Title: Rars1 Arginine--tRNA ligase, cytoplasmic in Mus musculus (entries 1 to 250 of 501)

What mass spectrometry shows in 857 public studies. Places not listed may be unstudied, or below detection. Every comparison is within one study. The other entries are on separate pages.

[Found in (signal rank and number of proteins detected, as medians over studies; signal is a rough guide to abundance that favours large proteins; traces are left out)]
NSC-34 cells  no. 33 of 6300 (1 study)
lung fibroblasts  no. 110 of 7100 (1 study)
N9 microglia  no. 110 of 6300 (1 study)
embryo head  no. 140 of 7400 (1 study)
B16-F10 cells  no. 140 of 7400 (1 study)
lymph node T cells  no. 150 of 7000 (1 study)
E0771 cells  no. 140 of 6000 (1 study)
spermatogonia  no. 150 of 5900 (2 studies, 110 to 200)
B16 cells  no. 150 of 5600 (1 study)
LLC cells  no. 160 of 5500 (1 study)
Th2 cells  no. 200 of 7200 (2 studies, 68 to 330)
skin fibroblasts  no. 170 of 5400 (1 study)
gastruloids  no. 170 of 5000 (1 study)
MH22a cells  no. 200 of 6300 (1 study)
activated CD4+ T cells  no. 170 of 4600 (2 studies)
CT26 cells  no. 120 of 2100 (1 study)
spermatocytes  no. 220 of 7000 (1 study)
bEnd.3 cells  no. 200 of 5300 (2 studies, 160 to 240)
lens fiber cells  no. 140 of 2300 (1 study)
LM3 cells  no. 220 of 5800 (1 study)
MPC3 cells  no. 150 of 2500 (1 study)
TtT/GF cells  no. 130 of 2000 (1 study)
iKras PDAC cells  no. 220 of 5100 (1 study)
Ba/F3 cells  no. 230 of 4900 (3 studies, 220 to 300)
blood progenitor cells  no. 300 of 8300 (1 study)
NCU10K cells  no. 200 of 3600 (1 study)
activated splenocytes  no. 240 of 5000 (1 study)
fibroblasts  no. 280 of 6400 (2 studies, 250 to 300)
activated B cells  no. 310 of 7800 (2 studies, 260 to 370)
IMG microglial cells  no. 320 of 7700 (2 studies, 210 to 420)
submandibular gland  no. 220 of 3900 (1 study)
neocortex  no. 260 of 5100 (1 study)
cortical astrocytes  no. 300 of 6500 (1 study)
spinal cord stem cell cultures  no. 260 of 4900 (1 study)
Hepa 1-6 cells  no. 330 of 7800 (1 study)
pericytes  no. 270 of 5000 (1 study)
NIH-3T3 cells  no. 250 of 4300 (9 studies, middle half 200 to 300)
MutuDC cells  no. 310 of 6400 (1 study)
anterior presomitic mesoderm  no. 330 of 7500 (1 study)
muscle satellite cells  no. 200 of 2700 (1 study)
RAW264.7 cells (Mus musculus with Streptococcus suis)  no. 210 of 2800 (1 study)
ML-1 cells  no. 330 of 7000 (1 study)
lung tumor  no. 280 of 5000 (2 studies, 240 to 320)
somites  no. 350 of 7500 (1 study)
spinal cord neural stem cells  no. 300 of 5400 (1 study)
cytotoxic T cells  no. 330 of 6600 (5 studies, 290 to 370)
embryonic stem cells  no. 290 of 4900 (26 studies, middle half 200 to 550)
head  no. 320 of 5800 (1 study)
lacrimal gland  no. 160 of 1500 (1 study)
embryo  no. 320 of 5400 (2 studies, 290 to 360)
tenocytes  no. 350 of 6200 (1 study)
T-cell blasts  no. 290 of 4100 (1 study)
mini-oocytes  no. 350 of 6000 (1 study)
BMA3.1A7 cells  no. 340 of 5500 (1 study)
CLU177 cells  no. 290 of 4100 (1 study)
pluripotent stem cells  no. 390 of 7000 (1 study)
posterior presomitic mesoderm  no. 400 of 7400 (1 study)
germinal vesicle oocytes  no. 290 of 3800 (2 studies, 280 to 300)
preCFU-E bone marrow progenitors  no. 310 of 4400 (1 study)
cortical neurons (Mus musculus with West Nile virus)  no. 330 of 4800 (1 study)
8-cell embryo  no. 210 of 1900 (4 studies, 150 to 280)
Th17 cells  no. 330 of 4600 (2 studies, 310 to 340)
BV-2 cells  no. 380 of 6000 (5 studies, 150 to 630)
B cells  no. 380 of 6000 (3 studies, 360 to 560)
C2C12 cells  no. 390 of 6100 (2 studies, 360 to 420)
diaphragm  no. 390 of 6100 (1 study)
kidney medullary cells  no. 330 of 4200 (1 study)
neuroblastoma tumor  no. 470 of 8200 (2 studies, 370 to 580)
preMegE bone marrow progenitors  no. 340 of 4200 (1 study)
intestinal organoids  no. 360 of 4600 (3 studies, 350 to 400)
embryonic fibroblasts  no. 370 of 4800 (26 studies, middle half 280 to 520)
full-grown oocytes  no. 300 of 3200 (2 studies, 240 to 360)
CGR8 cells  no. 420 of 6000 (1 study)
naive CD4+ T cells  no. 320 of 3500 (4 studies, 230 to 630)
reprogrammed hepatocytes  no. 340 of 3800 (1 study)
mIMCD-3 cells  no. 390 of 5100 (2 studies, 250 to 530)
MII oocytes  no. 340 of 3800 (4 studies, 280 to 530)
lymph node fibroblastic reticular cells  no. 290 of 2800 (1 study)
fetal liver HSPCs  no. 340 of 3800 (1 study)
blastocyst  no. 360 of 4200 (5 studies, 230 to 1200)
late 2-cell embryo  no. 410 of 5200 (2 studies, 330 to 490)
Pfa1 cells  no. 360 of 4100 (1 study)
Paneth cells (Mus musculus with Salmonella enterica)  no. 380 of 4600 (1 study)
Hoxb8-FL cells  no. 290 of 2600 (1 study)
4-cell embryo  no. 240 of 1700 (4 studies, 150 to 320)
pancreas  no. 480 of 7000 (3 studies, 260 to 490)
cardiac endothelial cells  no. 260 of 2100 (1 study)
morula  no. 280 of 2400 (4 studies, 170 to 1200)
Paneth cells  no. 390 of 4600 (1 study)
dorsal root ganglion  no. 520 of 7900 (3 studies, 140 to 540)
1-cell embryo  no. 270 of 2000 (2 studies, 260 to 270)
alveolar type 2 cells  no. 360 of 3700 (1 study)
pancreatic cancer organoids  no. 430 of 5100 (1 study)
2-cell embryo  no. 260 of 1800 (2 studies)
T cells  no. 430 of 5100 (4 studies, 290 to 800)
late 1-cell embryo  no. 440 of 5200 (2 studies, 360 to 520)
proximal colon  no. 460 of 5900 (1 study)
liver sinusoidal endothelial cells  no. 490 of 6500 (1 study)
sublingual gland  no. 380 of 3900 (1 study)
lens  no. 340 of 3100 (2 studies, 280 to 400)
preosteoclasts  no. 460 of 5600 (1 study)
Pfa1 embryonic fibroblasts  no. 270 of 1900 (1 study)
natural killer cells  no. 420 of 4600 (2 studies, 400 to 430)
lung tumor-derived cells  no. 260 of 1800 (1 study)
CD8+ T cells  no. 500 of 6500 (15 studies, middle half 350 to 650)
Neuro-2a cells  no. 450 of 5200 (4 studies, 320 to 750)
metaphase II oocytes  no. 250 of 1600 (1 study)
distal colon  no. 500 of 6000 (1 study)
bone marrow pro/pre-B cells  no. 420 of 4200 (1 study)
colon (Mus musculus with Citrobacter rodentium)  no. 440 of 4700 (1 study)
RAW264.7 cells  no. 450 of 4900 (5 studies, 190 to 470)
colon epithelium (Mus musculus with Citrobacter rodentium)  no. 520 of 6300 (1 study)
spleen B cells  no. 500 of 5900 (2 studies, 490 to 520)
hepatocellular carcinoma tumor  no. 220 of 1100 (1 study)
glomeruli  no. 660 of 9700 (1 study)
tail tendon  no. 320 of 2300 (1 study)
thymus  no. 600 of 7800 (3 studies, 500 to 1000)
cardiac outflow tract  no. 540 of 6200 (1 study)
retinal progenitor cells  no. 470 of 4700 (1 study)
J774A.1 macrophages  no. 68 of 98 (1 study)
small cell lung cancer cells  no. 520 of 5700 (1 study)
calvarial osteoblasts  no. 490 of 4800 (1 study)
oocytes  no. 310 of 2000 (8 studies, middle half 300 to 430)
hematopoietic stem cells  no. 490 of 4900 (2 studies, 320 to 660)
testis  no. 540 of 5900 (7 studies, 220 to 910)
MEF cells  no. 500 of 5100 (1 study)
Hoxb8-derived macrophages  no. 500 of 5100 (2 studies, 500 to 510)
colon epithelial cells  no. 480 of 4700 (5 studies, 200 to 830)
small intestine  no. 510 of 5200 (3 studies, 360 to 1200)
podocytes  no. 520 of 5500 (2 studies, 260 to 790)
muscle  no. 420 of 3500 (3 studies, 290 to 470)
peritoneal mast cells  no. 490 of 4700 (1 study)
immortalized macrophages  no. 420 of 3400 (2 studies, 170 to 670)
J774A.1 cells  no. 400 of 3200 (2 studies, 260 to 550)
primary myoblasts  no. 510 of 5000 (2 studies, 300 to 720)
AML12 cells  no. 460 of 4100 (3 studies, 280 to 700)
hepatoma cells  no. 670 of 8600 (1 study)
round spermatids  no. 570 of 6100 (2 studies, 450 to 690)
AML cells  no. 540 of 5600 (1 study)
macrophages  no. 540 of 5500 (2 studies, 290 to 790)
rectus femoris muscle  no. 380 of 2700 (1 study)
hematopoietic progenitor cells  no. 600 of 6600 (1 study)
Y1 cells  no. 430 of 3400 (1 study)
reticulocytes  no. 340 of 2000 (1 study)
paw skin  no. 630 of 6900 (2 studies, 530 to 720)
thalamus  no. 710 of 8800 (1 study)
induced regulatory T cells  no. 470 of 3800 (1 study)
lung adenocarcinoma cells  no. 570 of 5500 (1 study)
bone marrow inflammatory monocytes  no. 640 of 6700 (1 study)
CD4+ T cells  no. 610 of 6100 (9 studies, middle half 560 to 710)
neural stem cells  no. 500 of 4000 (3 studies, 440 to 610)
C2C12 myoblasts  no. 320 of 1700 (1 study)
spinal cord macrophages  no. 720 of 8400 (1 study)
sperm  no. 510 of 4200 (3 studies, 330 to 1400)
alveolar macrophages  no. 500 of 4000 (1 study)
KPK cells  no. 480 of 3700 (1 study)
activated T cells  no. 380 of 2300 (1 study)
peritoneal exudate cells  no. 550 of 4700 (1 study)
intestinal crypts  no. 490 of 3800 (2 studies, 450 to 540)
forebrain  no. 700 of 7600 (1 study)
naive CD8+ T cells  no. 560 of 4700 (2 studies, 530 to 580)
immortalized bone marrow-derived macrophages  no. 540 of 4400 (5 studies, 210 to 650)
jejunum  no. 550 of 4500 (4 studies, 290 to 1400)
cancer-associated fibroblasts  no. 610 of 5500 (1 study)
lineage-negative bone marrow cells  no. 520 of 4000 (1 study)
bone marrow neutrophils  no. 510 of 3700 (4 studies, 340 to 1100)
quadriceps muscle  no. 470 of 3100 (3 studies, 450 to 1300)
lung neutrophils  no. 540 of 4000 (2 studies, 520 to 560)
MIN6 cells  no. 640 of 5600 (2 studies, 400 to 880)
C2C12 myotubes  no. 520 of 3700 (4 studies, 420 to 1100)
thoracic aorta  no. 770 of 7900 (1 study)
pancreatic islets  no. 660 of 5700 (6 studies, 310 to 910)
liver endothelial cells  no. 560 of 4100 (1 study)
spleen  no. 710 of 6600 (11 studies, middle half 520 to 880)
hippocampal neurons  no. 750 of 7300 (2 studies, 530 to 960)
marginal zone B cells  no. 610 of 4900 (1 study)
spleen T cells  no. 510 of 3300 (1 study)
intestinal epithelial cells  no. 750 of 7300 (1 study)
splenic marginal zone B cells  no. 620 of 4900 (1 study)
cortical thymic epithelial cells  no. 480 of 2900 (1 study)
cortical projection neurons  no. 330 of 1400 (1 study)
pulmonary artery smooth muscle cells  no. 420 of 2200 (1 study)
dorsal root ganglion macrophages  no. 380 of 1900 (1 study)
neural progenitor cells  no. 430 of 2400 (3 studies, 410 to 540)
gastric epithelial cells  no. 590 of 4400 (1 study)
cortical neurons  no. 640 of 4900 (9 studies, middle half 470 to 1000)
intestinal crypt (Paneth cell-enriched)  no. 290 of 1000 (1 study)
PMJ2-R cells  no. 180 of 370 (1 study)
KP-1 cells  no. 560 of 3600 (1 study)
osteoclasts  no. 550 of 3400 (1 study)
intestinal villus  no. 300 of 1000 (1 study)
colon  no. 550 of 3300 (12 studies, middle half 480 to 680)
cecum  no. 640 of 4200 (1 study)
3T3-L1 adipocytes  no. 540 of 3000 (1 study)
triceps brachii muscle  no. 450 of 2000 (1 study)
dendritic cells  no. 240 of 560 (1 study)
γδT17 cells  no. 800 of 6100 (1 study)
nucleus pulposus  no. 670 of 4300 (1 study)
back skin  no. 620 of 3600 (1 study)
cultured microglia  no. 860 of 7000 (1 study)
left atrium  no. 760 of 5300 (2 studies)
oocytes and preimplantation embryos  no. 540 of 2600 (1 study)
muscle stem cells  no. 800 of 5900 (2 studies, 460 to 1100)
bone marrow-derived macrophages  no. 630 of 3600 (13 studies, middle half 360 to 710)
aortic root  no. 520 of 2400 (1 study)
cortical cultures  no. 690 of 4200 (1 study)
abscess interface (Mus musculus with Staphylococcus aureus)  no. 500 of 2200 (1 study)
bone marrow-derived dendritic cells (Mus musculus with Murine coronavirus)  no. 540 of 2600 (1 study)
J774A.1 cells (Mus musculus with Mycobacterium smegmatis)  no. 220 of 430 (1 study)
bone marrow  no. 730 of 4400 (4 studies, 690 to 1300)
bone marrow monocytes  no. 700 of 4100 (1 study)
Hoxb8 progenitor cells  no. 750 of 4800 (1 study)
kidney abscess (Mus musculus with Staphylococcus aureus)  no. 500 of 2100 (1 study)
blood basophils  no. 670 of 3700 (1 study)
extensor digitorum longus muscle  no. 650 of 3400 (2 studies, 460 to 840)
pancreatic cancer cells  no. 950 of 7100 (1 study)
prostate  no. 620 of 3100 (2 studies, 580 to 670)
embryonic cerebral cortex  no. 880 of 6200 (2 studies, 640 to 1100)
cortico-hippocampal neurons  no. 700 of 3800 (1 study)
pre-B cells  no. 630 of 3000 (2 studies, 310 to 940)
bone marrow-derived dendritic cells  no. 620 of 2900 (2 studies, 570 to 660)
cardiomyocytes  no. 490 of 1800 (3 studies, 400 to 840)
right atrium  no. 860 of 5500 (2 studies, 790 to 930)
gastrocnemius muscle  no. 640 of 3100 (6 studies, 380 to 860)
peritoneal macrophages  no. 960 of 6800 (1 study)
forepaw  no. 690 of 3500 (1 study)
cortical cultures (Mus musculus with Human alphaherpesvirus 1)  no. 750 of 4100 (1 study)
ovary  no. 970 of 6900 (2 studies, 740 to 1200)
pancreatic epithelial cells  no. 860 of 5400 (1 study)
heart left ventricle  no. 630 of 2900 (7 studies, 350 to 1000)
stomach  no. 1100 of 7700 (3 studies, 790 to 1100)
cornea  no. 410 of 1100 (1 study)
inhibitory forebrain neurons  no. 770 of 3800 (1 study)
RIL-175 cells  no. 550 of 1900 (1 study)
soleus muscle  no. 850 of 4500 (6 studies, 560 to 1300)
liver  no. 870 of 4800 (87 studies, middle half 670 to 1200)
large intestine  no. 1100 of 7300 (1 study)
right ventricle  no. 900 of 4900 (3 studies, 840 to 1200)
leukemia stem cells  no. 1000 of 6100 (2 studies, 770 to 1200)
ileum  no. 520 of 1600 (3 studies, 420 to 540)
skeletal muscle  no. 740 of 3300 (15 studies, middle half 500 to 980)
lung  no. 1000 of 5700 (19 studies, middle half 720 to 1300)
granulosa cells  no. 780 of 3200 (1 study)
neural retina  no. 1100 of 6200 (2 studies, 900 to 1300)
forebrain excitatory neurons  no. 940 of 4700 (1 study)
cultured hippocampal neurons  no. 920 of 4400 (1 study)
small intestine epithelium  no. 900 of 4200 (2 studies, 790 to 1000)
mast cells  no. 1100 of 6600 (1 study)
kidney cortex  no. 590 of 1800 (1 study)
primary neurons  no. 1300 of 9200 (1 study)